Plakophilin 3 (PKP3) in Sus scrofa

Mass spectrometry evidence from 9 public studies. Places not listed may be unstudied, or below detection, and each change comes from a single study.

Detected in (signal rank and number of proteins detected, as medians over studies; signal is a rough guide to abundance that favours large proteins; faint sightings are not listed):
- anterior pituitary cells [no. 760 of 6400 (1 study)]
- pancreatic ductal organoids [no. 860 of 8300 (1 study)]
- cecum [no. 660 of 3500 (1 study)]
- stomach pylorus [no. 670 of 3000 (1 study)]
- proximal colon [no. 730 of 3500 (1 study)]
- IPEC-J2 cells [no. 670 of 2000 (1 study)]
- jejunum [no. 890 of 3500 (1 study)]
- duodenum [no. 920 of 3500 (1 study)]
- IPEC-J2 cells (Sus scrofa with Salmonella enterica) [no. 750 of 2100 (1 study)]
- distal colon [no. 980 of 3200 (1 study)]
- stomach fundus [no. 1400 of 2400 (1 study)]
- ileum [no. 1800 of 3300 (1 study)]
- endometrium [no. 2300 of 5100 (1 study)]
- pancreas [no. 2800 of 6500 (2 studies, 2400 to 3100)]
- lung [no. 3400 of 6100 (1 study)]

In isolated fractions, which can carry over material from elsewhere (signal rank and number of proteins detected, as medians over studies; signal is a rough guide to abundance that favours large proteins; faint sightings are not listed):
- breast, decellularized extracellular matrix [no. 250 of 1300 (1 study)]